Title: H3C15, Histone H3.2, Homo sapiens (entries 1 to 241 of 482)

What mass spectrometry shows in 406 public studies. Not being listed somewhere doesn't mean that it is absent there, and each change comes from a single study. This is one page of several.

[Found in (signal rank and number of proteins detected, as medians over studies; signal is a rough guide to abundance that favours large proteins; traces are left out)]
BEAS-2B cells [#1 of 2500 (1 study)]
colon cancer cells [#2 of 6100 (1 study)]
MelJuso cells [#3 of 3400 (1 study)]
cancer cell lines [#6 of 7300 (1 study)]
HSC-6 cells [#4 of 3200 (1 study)]
AML blasts [#5 of 5000 (1 study)]
trophectoderm-like cells [#7 of 8600 (1 study)]
OE33 cells [#5 of 3700 (1 study)]
QH cells [#5 of 3500 (1 study)]
cultured cancer cells [#8 of 8300 (1 study)]
CD34+ bone marrow cells [#6 of 4100 (1 study)]
SK-N-BE(2) cells [#7 of 5600 (1 study)]
BE(2)-C cells [#7 of 5400 (2 studies, 3 to 11)]
CuFi-5 cells [#6 of 3700 (1 study)]
SK-MEL-28 cells [#7 of 3100 (1 study)]
peripheral blood AML blasts [#10 of 5500 (1 study)]
Huh7 xenograft tumor (Homo sapiens with Mus musculus) [#9 of 4400 (1 study)]
SH-SY5Y cells [#12 of 7500 (5 studies, 7 to 6500)]
astrocytes [#7 of 2400 (1 study)]
JeKo-1 cells [#11 of 5500 (1 study)]
enteroids [#12 of 6300 (1 study)]
skin-derived mast cells [#10 of 4100 (1 study)]
SCC-25 cells [#9 of 3300 (1 study)]
MD55A3 cells [#14 of 7700 (1 study)]
H460 cells [#9 of 3000 (1 study)]
SK-HEP-1 cells [#10 of 3600 (1 study)]
C3A cells [#10 of 3400 (1 study)]
Huh7 cells (Homo sapiens with Dengue virus) [#8 of 1800 (1 study)]
intracellular in epithelial cells (Pseudomonas aeruginosa with Homo sapiens) [#13 of 4200 (1 study)]
glioblastoma stem cells [#11 of 2500 (1 study)]
SK-N-BE(2) cells (Homo sapiens with Human alphaherpesvirus 3) [#17 of 5600 (1 study)]
ML-2 cells [#19 of 5800 (1 study)]
H1944 cells [#13 of 2700 (1 study)]
Huh7 cells [#22 of 7600 (5 studies, 3 to 3000)]
ovarian tumor [#26 of 7300 (1 study)]
Ewing sarcoma cells [#26 of 7300 (1 study)]
umbilical vein endothelial cells [#24 of 5400 (3 studies, 13 to 950)]
RKO cells [#28 of 7300 (3 studies, 21 to 83)]
H1975 cells [#20 of 3000 (1 study)]
SKOV3-IP1 cells [#29 of 6300 (1 study)]
PEO1 cells [#30 of 6300 (1 study)]
A549-ACE2 cells (Homo sapiens with Severe acute respiratory syndrome-related coronavirus) [#29 of 5700 (1 study)]
intestinal epithelial cell monolayers [#30 of 5500 (1 study)]
SD-1 cells [#31 of 5700 (1 study)]
ovary [#26 of 3600 (2 studies, 14 to 37)]
DLD-1 cells [#35 of 6600 (3 studies, 30 to 2800)]
skin organoid epidermis [#37 of 7100 (1 study)]
THP-1 macrophages [#25 of 3200 (6 studies, 4 to 1700)]
RS4;11 cells [#35 of 5800 (1 study)]
peripheral blood leukemia cells [#35 of 5600 (2 studies, 20 to 50)]
Ramos cells [#32 of 4600 (2 studies, 12 to 51)]
PLB-985 cells [#38 of 5900 (1 study)]
2102Ep cells [#28 of 3200 (1 study)]
lung tumor [#30 of 3500 (2 studies, 29 to 30)]
RPE1 cells [#27 of 2900 (3 studies, 7 to 49)]
bile duct [#15 of 880 (1 study)]
ME-1 cells [#39 of 5800 (1 study)]
EOL-1 cells [#40 of 5900 (1 study)]
SKM-1 cells [#42 of 6000 (1 study)]
Ishikawa cells [#35 of 3900 (1 study)]
Huh7 cells (Homo sapiens with Poliovirus) [#24 of 1800 (1 study)]
PL-21 cells [#44 of 5700 (1 study)]
Kasumi-1 cells [#45 of 5900 (1 study)]
foreskin fibroblasts [#31 of 2800 (2 studies, 26 to 36)]
Huh7 cells (Homo sapiens with Zika virus) [#26 of 1800 (1 study)]
iPSC-derived midbrain progenitor cells [#53 of 6700 (1 study)]
AMO-1 cells [#42 of 3900 (2 studies, 26 to 59)]
diffuse intrinsic pontine glioma cells [#35 of 2600 (1 study)]
iPSC-derived cardiomyocytes [#54 of 6100 (4 studies, 40 to 210)]
NB4 cells [#54 of 6000 (1 study)]
KG-1a cells [#54 of 6000 (1 study)]
iPSC-derived neural stem cells (Homo sapiens with Zika virus) [#28 of 1500 (1 study)]
A549 cells (Homo sapiens with Influenza B virus) [#55 of 5300 (1 study)]
OCI-AML3 cells [#60 of 6000 (1 study)]
HEL92.1.7 cells [#59 of 5800 (1 study)]
macrophages [#51 of 3900 (1 study)]
OCI-AML2 cells [#64 of 6100 (1 study)]
22Rv1 cells [#59 of 5100 (3 studies, 7 to 2800)]
left ventricle myocardium [#45 of 2800 (1 study)]
MM6 cells [#68 of 5900 (1 study)]
H226 cells [#52 of 3100 (1 study)]
Mono-Mac-6 cells [#72 of 6000 (1 study)]
NCI-H1650 cells [#55 of 3300 (1 study)]
UT-7 cells [#73 of 5900 (1 study)]
iPSC-derived neural stem cells (Homo sapiens with Dengue virus) [#37 of 1500 (1 study)]
jejunal enteroids [#80 of 6700 (1 study)]
3D intestinal model [#33 of 1100 (1 study)]
jejunal enterocytes [#80 of 6200 (1 study)]
PeTa cells [#62 of 3700 (1 study)]
OCI-AML5 cells [#79 of 5900 (1 study)]
SIG-M5 cells [#80 of 5800 (1 study)]
KG-1 cells [#83 of 6000 (1 study)]
embryoid bodies [#110 of 9500 (1 study)]
A375 cells [#86 of 6000 (7 studies, 3 to 4200)]
iPSC-derived neural stem cells [#43 of 1500 (1 study)]
A549-ACE2 cells [#82 of 5400 (2 studies, 36 to 130)]
HCT116 cells [#86 of 5600 (14 studies, middle half 48 to 200)]
MRC-5 cells [#42 of 1300 (1 study)]
sputum [#56 of 2200 (2 studies, 29 to 82)]
A549-ACE2 cells (Homo sapiens with Severe acute respiratory syndrome coronavirus 2) [#88 of 5400 (2 studies, 35 to 140)]
jejunal mucosa [#98 of 6400 (1 study)]
appendix [#55 of 2000 (1 study)]
3D intestinal model (Homo sapiens with Entamoeba histolytica) [#45 of 1200 (1 study)]
U-87 MG cells [#94 of 5200 (2 studies, 75 to 110)]
OV231 cells [#110 of 7200 (1 study)]
H4 neuroglioma cells [#78 of 3500 (1 study)]
N/TERT keratinocytes [#92 of 4700 (1 study)]
neutrophils [#73 of 2900 (3 studies, 13 to 100)]
adrenal gland [#82 of 3600 (1 study)]
SET-2 cells [#110 of 5900 (1 study)]
H4 cells [#100 of 5100 (1 study)]
stem cell-derived cerebral organoids [#110 of 5600 (1 study)]
HK-2 cells [#110 of 4600 (2 studies, 5 to 210)]
intestine [#88 of 2600 (1 study)]
UPMM3 cells [#110 of 3200 (1 study)]
brown adipocytes [#110 of 3100 (1 study)]
HaCaT cells [#85 of 1900 (5 studies, 16 to 2300)]
UPMD2 cells [#110 of 3200 (1 study)]
iPSC-derived myoblasts [#160 of 5700 (1 study)]
ECRF24 cells [#120 of 3300 (1 study)]
iPSC-derived cardiac cells [#170 of 6800 (1 study)]
HEK293 cells [#140 of 3900 (18 studies, middle half 12 to 920)]
thyroid [#100 of 2000 (2 studies, 26 to 180)]
Caki-1 cells [#110 of 2200 (3 studies, 15 to 220)]
786-O cells [#100 of 1900 (2 studies, 59 to 140)]
THP-1 cells [#160 of 4000 (7 studies, 4 to 2100)]
granulosa cells [#160 of 4000 (2 studies, 44 to 280)]
HEK293T cells (Homo sapiens with Human immunodeficiency virus 2) [#74 of 820 (1 study)]
NUGC-4 cells [#120 of 2300 (1 study)]
low-density neutrophils [#150 of 3200 (1 study)]
chorionic villi [#74 of 770 (1 study)]
myotubes [#160 of 3500 (2 studies, 110 to 200)]
Caki-2 cells [#160 of 3300 (1 study)]
HL-60 cells [#210 of 5500 (4 studies, 35 to 3700)]
brain [#200 of 4700 (3 studies, 42 to 440)]
cardiac fibroblasts [#140 of 2400 (1 study)]
GAMG cells [#260 of 7400 (1 study)]
lymph node [#140 of 2000 (1 study)]
cortical neurons [#150 of 2200 (1 study)]
H1299 cells [#250 of 5700 (2 studies, 19 to 490)]
ACHN cells [#200 of 3400 (1 study)]
92-1 cells [#190 of 2900 (1 study)]
BeWo b30 cells [#220 of 4000 (1 study)]
A-498 cells [#200 of 3300 (1 study)]
MKL-1 cells (Homo sapiens with Merkel cell polyomavirus) [#230 of 3900 (1 study)]
hair shaft [#79 of 440 (1 study)]
monocytes (Homo sapiens with Zika virus) [#220 of 2800 (1 study)]
myoblasts [#180 of 2000 (1 study)]
SU-DIPGXIII cells [#220 of 2600 (1 study)]
seminal vesicle [#180 of 1800 (1 study)]
endometrium [#280 of 4000 (1 study)]
neural progenitor cells [#190 of 1800 (2 studies, 90 to 290)]
gingiva [#170 of 1400 (1 study)]
OV81.2 cells [#380 of 7200 (1 study)]
MO3.13 cells [#200 of 2000 (3 studies, 27 to 740)]
memory T cells [#340 of 5500 (1 study)]
monocyte-derived macrophages [#350 of 5900 (3 studies, 120 to 2500)]
thymus [#260 of 3100 (1 study)]
WM-266-4 cells [#230 of 2500 (1 study)]
NCI-H1568 cells [#400 of 7200 (1 study)]
medulla oblongata [#260 of 2900 (1 study)]
MM.1S cells [#380 of 5600 (4 studies, 53 to 3100)]
MCF7 cells [#320 of 4000 (13 studies, middle half 110 to 700)]
lung fibroblasts on scaffold [#100 of 390 (1 study)]
air-liquid interface bronchial epithelial cultures (Homo sapiens with Rhinovirus C) [#230 of 1900 (1 study)]
MKN45 cells [#260 of 2400 (1 study)]
HEK293T cells (Homo sapiens with Human immunodeficiency virus 1) [#150 of 800 (1 study)]
UPMM2 cells [#300 of 3000 (1 study)]
parietal cortex [#330 of 3700 (1 study)]
MDA-MB-231 cells [#390 of 4800 (14 studies, middle half 71 to 810)]
WPMY-1 cells [#320 of 3100 (1 study)]
KGN cells [#360 of 3800 (2 studies, 93 to 640)]
bronchial epithelial cells [#400 of 4600 (2 studies, 300 to 510)]
palmar fascia [#76 of 160 (1 study)]
naive T cells [#440 of 5400 (1 study)]
Jurkat cells [#500 of 6500 (7 studies, 20 to 3000)]
adrenal medulla [#310 of 2400 (1 study)]
paraganglioma [#380 of 3500 (1 study)]
SUM159PT cells [#530 of 5400 (2 studies, 4 to 1100)]
conventional CD4+ T cells [#400 of 3000 (1 study)]
bronchial epithelial cells (Homo sapiens with Severe acute respiratory syndrome coronavirus 2) [#550 of 5400 (1 study)]
HBEC3-KT cells [#510 of 4600 (1 study)]
AGS cells [#550 of 5300 (3 studies, 22 to 720)]
GSC456 glioblastoma stem cells [#650 of 7000 (1 study)]
Huh-7 Lunet cells [#400 of 2700 (1 study)]
occipital cortex [#490 of 3800 (1 study)]
retinal pigment epithelium [#680 of 7100 (1 study)]
saliva [#180 of 520 (5 studies, 120 to 320)]
tonsil [#520 of 3600 (2 studies, 200 to 840)]
bronchial epithelial cells (Homo sapiens with Severe acute respiratory syndrome-related coronavirus) [#640 of 5400 (1 study)]
T47D cells [#600 of 4800 (3 studies, 150 to 980)]
BT-549 cells [#690 of 5900 (2 studies, 260 to 1100)]
A431 cells [#710 of 6200 (2 studies, 11 to 1400)]
LN-229 cells [#500 of 2900 (1 study)]
regulatory T cells [#540 of 3100 (1 study)]
activated CD4+ T cells [#590 of 3400 (1 study)]
NCH82 cells [#520 of 2600 (1 study)]
vertebral bone [#200 of 360 (1 study)]
HK-2 cells (Homo sapiens with Severe acute respiratory syndrome coronavirus 2) [#720 of 4300 (1 study)]
induced regulatory T cells [#660 of 3500 (1 study)]
Calu-3 cells (Homo sapiens with Severe acute respiratory syndrome coronavirus 2) [#870 of 5700 (2 studies, 21 to 1700)]
AC16 cells (Homo sapiens with Severe acute respiratory syndrome coronavirus 2) [#760 of 4400 (1 study)]
placental villi (Homo sapiens with Zika virus) [#670 of 3200 (1 study)]
placenta [#560 of 2000 (2 studies, 240 to 890)]
HFE145 cells [#620 of 2400 (1 study)]
temporal lobe [#780 of 3800 (1 study)]
Ewing sarcoma xenograft tumors (Homo sapiens with Mus musculus) [#970 of 5600 (1 study)]
iPSC-derived neurons [#980 of 5400 (2 studies, 21 to 1900)]
mammary gland [#420 of 950 (1 study)]
RPMI 8226 cells [#970 of 4900 (1 study)]
MOLM-13 cells [#1200 of 7600 (2 studies, 69 to 2400)]
Caco-2 cells [#1000 of 5000 (2 studies, 770 to 1300)]
liver sinusoidal endothelial cells [#1200 of 6800 (1 study)]
embryonic stem cells [#840 of 3100 (2 studies, 15 to 1700)]
293T cells [#1100 of 5400 (2 studies, 490 to 1800)]
MCF7-TR cells [#880 of 3100 (1 study)]
C-28/I2 cells [#980 of 3800 (1 study)]
N/TERT-1 keratinocytes [#1400 of 6900 (1 study)]
Calu-3 cells [#1400 of 7400 (1 study)]
cerebellum [#1000 of 3600 (2 studies, 50 to 2000)]
SeAx cells [#1000 of 3500 (1 study)]
KMS-34 cells [#1200 of 4700 (1 study)]
SW480 cells [#1500 of 7200 (4 studies, 35 to 5700)]
Huh7 cells (Homo sapiens with Severe acute respiratory syndrome coronavirus 2) [#1300 of 5900 (2 studies, 600 to 2000)]
Caco-2 cells (Homo sapiens with Severe acute respiratory syndrome coronavirus 2) [#1300 of 5200 (3 studies, 870 to 2700)]
MV4-11 cells [#1600 of 7700 (2 studies, 61 to 3100)]
thrombus [#630 of 1200 (1 study)]
brainstem organoids [#980 of 3000 (1 study)]
NBL-S cells [#1100 of 3900 (1 study)]
placental villi [#1000 of 3200 (1 study)]
A673 cells [#1400 of 5900 (2 studies, 770 to 2100)]
thyroid gland [#1200 of 4000 (1 study)]
aqueous humor [#540 of 780 (1 study)]
3D bone model [#1100 of 3300 (1 study)]
thoracic aorta [#1600 of 6800 (1 study)]
mesangial cells [#1700 of 6800 (1 study)]
iPSC-derived podocytes [#1200 of 3400 (1 study)]
A549 cells (Homo sapiens with Human adenovirus C serotype 5) [#1600 of 5600 (1 study)]
frontal cortex [#1200 of 3500 (2 studies, 160 to 2300)]
293T cells (Homo sapiens with Severe acute respiratory syndrome coronavirus 2) [#1800 of 7600 (1 study)]
nasal epithelium ALI culture [#1400 of 4300 (1 study)]